**Arabidopsis thaliana At1g25375, Metallo-hydrolase/oxidoreductase superfamily protein**

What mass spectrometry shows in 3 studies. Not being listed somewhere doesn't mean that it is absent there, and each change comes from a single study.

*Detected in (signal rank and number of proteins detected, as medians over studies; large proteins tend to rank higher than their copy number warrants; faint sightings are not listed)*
  seedling	#2600 of 5600 (2 studies, 2200 to 3000)

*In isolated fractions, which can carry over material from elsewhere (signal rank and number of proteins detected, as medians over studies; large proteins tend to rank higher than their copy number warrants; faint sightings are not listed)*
  seed, polysomes	#1100 of 5300 (1 study)

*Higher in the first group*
  seeds of Arabidopsis thaliana accession Cvi-0 vs seeds of Arabidopsis thaliana accession Col-0 | Cvi-0 vs Col-0, imbibed seeds, monosomal fraction | 2.6x (n=3)